Proteins in immunodepleted blood plasma of young children at genetic risk of type 1 diabetes

Plasma was collected repeatedly from birth onward in Finnish children under five who carry genetic risk for type 1 diabetes. The children either developed multiple islet autoantibodies and progressed quickly to diabetes, had a single autoantibody, or had none. Before analysis, the twelve most abundant plasma proteins were removed by immunodepletion so that less abundant proteins could be measured. The samples from all groups and time points are pooled here.

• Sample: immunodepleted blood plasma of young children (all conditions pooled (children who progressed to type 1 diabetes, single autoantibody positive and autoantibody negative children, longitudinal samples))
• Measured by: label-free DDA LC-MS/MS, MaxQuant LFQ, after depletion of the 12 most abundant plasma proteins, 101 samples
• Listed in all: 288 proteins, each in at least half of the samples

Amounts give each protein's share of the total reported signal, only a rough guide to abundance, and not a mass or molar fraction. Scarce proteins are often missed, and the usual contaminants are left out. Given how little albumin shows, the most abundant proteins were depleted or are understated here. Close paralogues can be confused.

C3 (Complement C3): 160000 ppm; APOB (Apolipoprotein B-100): 68000 ppm; A2M (Alpha-2-macroglobulin): 63000 ppm; APOA1 (Apolipoprotein A-I): 61000 ppm; CP (Ceruloplasmin): 43000 ppm; HPX (Hemopexin): 42000 ppm; APOA4 (Apolipoprotein A-IV): 32000 ppm; GC (Vitamin D-binding protein): 30000 ppm; ALB (Albumin): 23000 ppm; C4B (Complement C4-B): 22000 ppm; AHSG (Alpha-2-HS-glycoprotein): 19000 ppm; CFB (Complement factor B): 19000 ppm; ITIH2 (Inter-alpha-trypsin inhibitor heavy chain H2): 18000 ppm; F2 (Prothrombin): 17000 ppm; KNG1 (Kininogen-1): 17000 ppm; SERPINC1 (Antithrombin-III): 15000 ppm; SERPING1 (Plasma protease C1 inhibitor): 15000 ppm; APOH (Beta-2-glycoprotein 1): 15000 ppm; TF (Serotransferrin): 15000 ppm; SERPINA3 (Alpha-1-antichymotrypsin): 14000 ppm; ITIH4 (Inter-alpha-trypsin inhibitor heavy chain H4): 13000 ppm; PLG (Plasminogen): 12000 ppm; A1BG (Alpha-1B-glycoprotein): 11000 ppm.
FGG (Fibrinogen gamma chain): 9600 ppm; ITIH1 (Inter-alpha-trypsin inhibitor heavy chain H1): 8700 ppm; FGB (Fibrinogen beta chain): 8400 ppm; APOA2 (Apolipoprotein A-II): 7700 ppm; FGA (Fibrinogen alpha chain): 7600 ppm; GSN (Gelsolin): 7100 ppm; VTN (Vitronectin): 6300 ppm; HRG (Histidine-rich glycoprotein): 6000 ppm; C4BPA (C4b-binding protein alpha chain): 5800 ppm; C5 (Complement C5): 5600 ppm; SERPINA1 (Alpha-1-antitrypsin): 5500 ppm; AZGP1 (Zinc-alpha-2-glycoprotein): 5400 ppm; AFM (Afamin): 5100 ppm; SERPIND1 (Heparin cofactor 2): 4700 ppm; HP (Haptoglobin): 4700 ppm; CFH (Complement factor H): 4700 ppm; AMBP (Protein AMBP): 4600 ppm; AGT (Angiotensinogen): 4500 ppm; SERPINF2 (Alpha-2-antiplasmin): 4100 ppm; CLU (Clusterin): 4000 ppm; ORM1 (Alpha-1-acid glycoprotein 1): 3500 ppm; C7 (Complement component C7): 3300 ppm; C9 (Complement component C9): 3000 ppm.
TTR (Transthyretin): 2900 ppm; APOE (Apolipoprotein E): 2800 ppm; C6 (Complement component C6): 2800 ppm; APOC3 (Apolipoprotein C-III): 2800 ppm; PGLYRP2 (N-acetylmuramoyl-L-alanine amidase): 2500 ppm; CFI (Complement factor I): 2300 ppm; SERPINA6 (Corticosteroid-binding globulin): 2300 ppm; C1R (Complement C1r subcomponent): 2300 ppm; KLKB1 (Plasma kallikrein): 2300 ppm; LUM (Lumican): 2000 ppm; RBP4 (Retinol-binding protein 4): 2000 ppm; C1S (Complement C1s subcomponent): 1800 ppm; ATRN (Attractin): 1600 ppm; C8B (Complement component C8 beta chain): 1600 ppm; CPN2 (Carboxypeptidase N subunit 2): 1500 ppm; SERPINA7 (Thyroxine-binding globulin): 1500 ppm; LRG1 (Leucine-rich alpha-2-glycoprotein): 1500 ppm; C2 (Complement C2): 1500 ppm; SERPINF1 (Pigment epithelium-derived factor): 1300 ppm; PON1 (Serum paraoxonase/arylesterase 1): 1300 ppm; ITIH3 (Inter-alpha-trypsin inhibitor heavy chain H3): 1200 ppm; LGALS3BP (Galectin-3-binding protein): 1200 ppm; SERPINA4 (Kallistatin): 1200 ppm.
C8A (Complement component C8 alpha chain): 1200 ppm; CLEC3B (Tetranectin): 1200 ppm; PROS1 (Vitamin K-dependent protein S): 1200 ppm; C8G (Complement component C8 gamma chain): 1100 ppm; FCN3 (Ficolin-3): 1000 ppm; APOC2 (Apolipoprotein C-II): 980 ppm; IGHG1 (Immunoglobulin heavy constant gamma 1): 970 ppm; CPN1 (Carboxypeptidase N catalytic chain): 930 ppm; APOC1 (Apolipoprotein C-I): 930 ppm; FN1 (Fibronectin): 910 ppm; IGFALS (Insulin-like growth factor-binding protein complex acid labile subunit): 710 ppm; HABP2 (Factor VII-activating protease): 660 ppm; SHBG (Sex hormone-binding globulin): 650 ppm; VASN (Vasorin): 640 ppm; C1QC (Complement C1q subcomponent subunit C): 630 ppm; ORM2 (Alpha-1-acid glycoprotein 2): 630 ppm; C1QB (Complement C1q subcomponent subunit B): 580 ppm; SAA4 (Serum amyloid A-4 protein): 550 ppm; ECM1 (Extracellular matrix protein 1): 540 ppm; APOD (Apolipoprotein D): 510 ppm; CPB2 (Carboxypeptidase B2): 470 ppm; CFP (Properdin): 470 ppm; IGHM (Immunoglobulin heavy constant mu): 470 ppm.
IGKC (Immunoglobulin kappa constant): 460 ppm; BCHE (Cholinesterase): 460 ppm; F10 (Coagulation factor X): 460 ppm; APOM (Apolipoprotein M): 460 ppm; F5 (Coagulation factor V): 450 ppm; HGFAC (Hepatocyte growth factor activator serine protease): 390 ppm; MASP1 (Mannan-binding lectin serine protease 1): 390 ppm; ACTG1/ACTB (Actin, cytoplasmic 2): 370 ppm; MST1 (Hepatocyte growth factor-like protein): 350 ppm; VWF (von Willebrand factor): 340 ppm; C4A (Complement C4-A): 340 ppm; ADIPOQ (Adiponectin): 340 ppm; C4BPB (C4b-binding protein beta chain): 320 ppm; C1RL (Complement C1r subcomponent-like protein): 310 ppm; F12 (Coagulation factor XII): 310 ppm; BTD (Biotinidase): 310 ppm; IGLC6 (Immunoglobulin lambda constant 6): 310 ppm; GPX3 (Glutathione peroxidase 3): 300 ppm; PI16 (Peptidase inhibitor 16): 280 ppm; GPLD1 (Phosphatidylinositol-glycan-specific phospholipase D): 270 ppm; CD14 (Monocyte differentiation antigen CD14): 260 ppm; F9 (Coagulation factor IX): 240 ppm; SELL (L-selectin): 220 ppm.
SERPINA5 (Plasma serine protease inhibitor): 200 ppm; C1QA (Complement C1q subcomponent subunit A): 200 ppm; FETUB (Fetuin-B): 180 ppm; APOL1 (Apolipoprotein L1): 180 ppm; F11 (Coagulation factor XI): 170 ppm; SELENOP (Selenoprotein P): 160 ppm; LPA (Apolipoprotein(a)): 150 ppm; PROC (Vitamin K-dependent protein C): 150 ppm; TNXB (Tenascin-X): 150 ppm; QSOX1 (Sulfhydryl oxidase 1): 150 ppm; LBP (Lipopolysaccharide-binding protein): 150 ppm; CFD (Complement factor D): 150 ppm; COMP (Cartilage oligomeric matrix protein): 150 ppm; LCAT (Phosphatidylcholine-sterol acyltransferase): 140 ppm; SPP2 (Secreted phosphoprotein 24): 140 ppm; MBL2 (Mannose-binding protein C): 140 ppm; SERPINA10 (Protein Z-dependent protease inhibitor): 140 ppm; HBB (Hemoglobin subunit beta): 130 ppm; CDH5 (Cadherin-5): 120 ppm; THBS4 (Thrombospondin-4): 120 ppm; B2M (Beta-2-microglobulin): 120 ppm; TGFBI (Transforming growth factor-beta-induced protein ig-h3): 120 ppm; COL1A1 (Collagen alpha-1(I) chain): 120 ppm.
CFHR1 (Complement factor H-related protein 1): 110 ppm; LYZ (Lysozyme C): 98 ppm; IGFBP3 (Insulin-like growth factor-binding protein 3): 96 ppm; EFEMP1 (EGF-containing fibulin-like extracellular matrix protein 1): 94 ppm; PRG4 (Proteoglycan 4): 92 ppm; COL6A3 (Collagen alpha-3(VI) chain): 87 ppm; LDHB (L-lactate dehydrogenase B chain): 86 ppm; POSTN (Periostin): 82 ppm; GP1BA (Platelet glycoprotein Ib alpha chain): 81 ppm; FBLN1 (Fibulin-1): 78 ppm; APCS (Serum amyloid P-component): 78 ppm; SOD3 (Extracellular superoxide dismutase [Cu-Zn]): 77 ppm; HBA1 (Hemoglobin subunit alpha): 77 ppm; CD44 (CD44 antigen): 76 ppm; LCP1 (Plastin-2): 76 ppm; ENPP2 (Autotaxin): 74 ppm; PROZ (Vitamin K-dependent protein Z): 70 ppm; IGHG3 (Immunoglobulin heavy constant gamma 3): 70 ppm; ANPEP (Aminopeptidase N): 70 ppm; CHL1 (Neural cell adhesion molecule L1-like protein): 69 ppm; MASP2 (Mannan-binding lectin serine protease 2): 67 ppm; CFHR2 (Complement factor H-related protein 2): 67 ppm; NCAM1 (Neural cell adhesion molecule 1): 67 ppm.
HPR (Haptoglobin-related protein): 63 ppm; APOF (Apolipoprotein F): 62 ppm; IGLL5/IGLC1 (Immunoglobulin lambda-like polypeptide 5): 59 ppm; HSPA5 (Endoplasmic reticulum chaperone BiP): 59 ppm; IGF2 (Insulin-like growth factor 2): 58 ppm; PZP (Pregnancy zone protein): 57 ppm; PCYOX1 (Prenylcysteine oxidase 1): 56 ppm; CRISP3 (Cysteine-rich secretory protein 3): 54 ppm; IGHA1/IGHA2 (Immunoglobulin heavy constant alpha 1): 54 ppm; CST3 (Cystatin-C): 52 ppm; CRTAC1 (Cartilage acidic protein 1): 48 ppm; PLTP (Phospholipid transfer protein): 48 ppm; HSPG2 (Basement membrane-specific heparan sulfate proteoglycan core protein): 45 ppm; GGH (Gamma-glutamyl hydrolase): 44 ppm; IGHV3-13/IGHV3-23 (Immunoglobulin heavy variable 3-13): 42 ppm; MAN1A1 (Mannosyl-oligosaccharide 1,2-alpha-mannosidase IA): 40 ppm; PTGDS (Prostaglandin-H2 D-isomerase): 39 ppm; IGKV3-20 (Immunoglobulin kappa variable 3-20): 37 ppm; VCAM1 (Vascular cell adhesion protein 1): 37 ppm; IGFBP2 (Insulin-like growth factor-binding protein 2): 35 ppm; ACAN (Aggrecan core protein): 34 ppm; SPARCL1 (SPARC-like protein 1): 34 ppm; CETP (Cholesteryl ester transfer protein): 33 ppm.
F7 (Coagulation factor VII): 32 ppm; PTPRG (Receptor-type tyrosine-protein phosphatase gamma): 32 ppm; FCN2 (Ficolin-2): 31 ppm; CD163 (Scavenger receptor cysteine-rich type 1 protein M130): 31 ppm; APOC4 (Apolipoprotein C-IV): 31 ppm; DPP4 (Dipeptidyl peptidase 4): 29 ppm; TNC (Tenascin): 29 ppm; CFHR5 (Complement factor H-related protein 5): 29 ppm; ADAMTS13 (A disintegrin and metalloproteinase with thrombospondin motifs 13): 28 ppm; PTPRJ (Receptor-type tyrosine-protein phosphatase eta): 28 ppm; ALDOA (Fructose-bisphosphate aldolase A): 27 ppm; F13A1 (Coagulation factor XIII A chain): 27 ppm; CD5L (CD5 antigen-like): 27 ppm; OLFM1 (Noelin): 26 ppm; PEPD (Xaa-Pro dipeptidase): 26 ppm; MMP2 (72 kDa type IV collagenase): 25 ppm; COL6A1 (Collagen alpha-1(VI) chain): 24 ppm; PPBP (Platelet basic protein): 21 ppm; PLXDC2 (Plexin domain-containing protein 2): 21 ppm; LYVE1 (Lymphatic vessel endothelial hyaluronic acid receptor 1): 21 ppm; IGHG2 (Immunoglobulin heavy constant gamma 2): 20 ppm; CSF1R (Macrophage colony-stimulating factor 1 receptor): 20 ppm; ACTA1/ACTC1/ACTG2/… (Actin, alpha skeletal muscle): 19 ppm.
DBH (Dopamine beta-hydroxylase): 19 ppm; NRP1 (Neuropilin-1): 19 ppm; THBS1 (Thrombospondin-1): 19 ppm; APMAP (Adipocyte plasma membrane-associated protein): 19 ppm; MINPP1 (Multiple inositol polyphosphate phosphatase 1): 19 ppm; ABI3BP (Target of Nesh-SH3): 19 ppm; CFHR4 (Complement factor H-related protein 4): 19 ppm; ATP5F1A (ATP synthase F(1) complex subunit alpha, mitochondrial): 19 ppm; FLNA (Filamin-A): 19 ppm; PROCR (Endothelial protein C receptor): 18 ppm; IGKV2D-28/IGKV2D-40/IGKV2-30 (Immunoglobulin kappa variable 2D-28): 18 ppm; AOC3 (Amine oxidase [copper-containing] 3): 18 ppm; CDH1 (Cadherin-1): 18 ppm; ICAM2 (Intercellular adhesion molecule 2): 17 ppm; JCHAIN (Immunoglobulin J chain): 17 ppm; IL1RAP (Interleukin-1 receptor accessory protein): 16 ppm; CDH13 (Cadherin-13): 16 ppm; F13B (Coagulation factor XIII B chain): 16 ppm; PVR (Poliovirus receptor): 16 ppm; CD109 (CD109 antigen): 16 ppm; CD93 (Complement component C1q receptor): 15 ppm; CTBS (Di-N-acetylchitobiase): 15 ppm; IGHV3-23 (Immunoglobulin heavy variable 3-23): 15 ppm.
VNN1 (Pantetheinase): 14 ppm; CNTN1 (Contactin-1): 14 ppm; BST1 (ADP-ribosyl cyclase/cyclic ADP-ribose hydrolase 2): 14 ppm; COL11A2 (Collagen alpha-2(XI) chain): 14 ppm; IGKV3-11 (Immunoglobulin kappa variable 3-11): 13 ppm; VCL (Vinculin): 13 ppm; IGKV4-1 (Immunoglobulin kappa variable 4-1): 13 ppm; MCAM (Cell surface glycoprotein MUC18): 13 ppm; SPP1 (Osteopontin): 13 ppm; PCOLCE (Procollagen C-endopeptidase enhancer 1): 12 ppm; ITGB1 (Integrin beta-1): 12 ppm; MDH2 (Malate dehydrogenase, mitochondrial): 12 ppm; LILRA3 (Leukocyte immunoglobulin-like receptor subfamily A member 3): 12 ppm; ICAM1 (Intercellular adhesion molecule 1): 12 ppm; SAA1 (Serum amyloid A-1 protein): 12 ppm; LDHA (L-lactate dehydrogenase A chain): 12 ppm; FAP (Prolyl endopeptidase FAP): 11 ppm; TPM4 (Tropomyosin alpha-4 chain): 9.8 ppm; ITGA2 (Integrin alpha-2): 9.7 ppm; COL1A2 (Collagen alpha-2(I) chain): 9.5 ppm; HLA-A (HLA class I histocompatibility antigen, A alpha chain): 9.5 ppm; DSG2 (Desmoglein-2): 9.5 ppm; HSP90B1 (Endoplasmin): 9.2 ppm.
IGHG4 (Immunoglobulin heavy constant gamma 4): 9.2 ppm; TMSB4X (Thymosin beta-4): 9.1 ppm; SLC3A2 (Amino acid transporter heavy chain SLC3A2): 9.1 ppm; CTSD (Cathepsin D): 9 ppm; CNDP1 (Beta-Ala-His dipeptidase): 8.9 ppm; YWHAZ (14-3-3 protein zeta/delta): 8.8 ppm; CADM1 (Cell adhesion molecule 1): 8.8 ppm; IGFBP4 (Insulin-like growth factor-binding protein 4): 8.2 ppm; TLN1 (Talin-1): 7.9 ppm; COL2A1 (Collagen alpha-1(II) chain): 7.8 ppm; DPEP2 (Dipeptidase 2): 7.6 ppm; CILP2 (Cartilage intermediate layer protein 2): 7.1 ppm; IGKV1-5 (Immunoglobulin kappa variable 1-5): 6.8 ppm; PRG2 (Bone marrow proteoglycan): 6.7 ppm; FGL2 (Fibroleukin): 6.7 ppm; FCGR3B (Low affinity immunoglobulin gamma Fc region receptor III-B): 6.6 ppm; SERPINA11 (Serpin A11): 6.3 ppm; NAGLU (Alpha-N-acetylglucosaminidase): 6.3 ppm; MSN/RDX/EZR (Moesin): 6.2 ppm; CR2 (Complement receptor type 2): 6.1 ppm; LRP1 (Prolow-density lipoprotein receptor-related protein 1): 6.1 ppm; BASP1 (Brain acid soluble protein 1): 6 ppm; FGFR1 (Fibroblast growth factor receptor 1): 5.6 ppm.
ALDOB (Fructose-bisphosphate aldolase B): 4.5 ppm; PFN1 (Profilin-1): 4.1 ppm; NID1 (Nidogen-1): 4.1 ppm; TFRC (Transferrin receptor protein 1): 3.5 ppm; ACTN1/ACTN4 (Alpha-actinin-1): 3.4 ppm; INHBC (Inhibin beta C chain): 3.1 ppm; MMRN2 (Multimerin-2): 2.9 ppm; CRP (C-reactive protein): 2.3 ppm; MENT (Protein MENT): 2 ppm; PRDX2 (Peroxiredoxin-2): 1.7 ppm; NEO1 (Neogenin): 1.3 ppm; PF4/PF4V1 (Platelet factor 4): 0.74 ppm.

Complement C3 leads the list, followed by apolipoprotein B-100 and other lipoprotein, complement, coagulation and protease-inhibitor proteins typical of plasma. Because depletion is partial and uneven, albumin, transferrin, fibrinogen, alpha-1-antitrypsin and haptoglobin rank lower than they would in whole plasma. Alpha-2-macroglobulin and apolipoprotein A-I were also depletion targets but remain near the top. These positions reflect what was left after depletion, not natural abundance. Values are each protein's share of total measured intensity, not absolute amounts. The samples are repeated draws over time from 30 children, not independent individuals.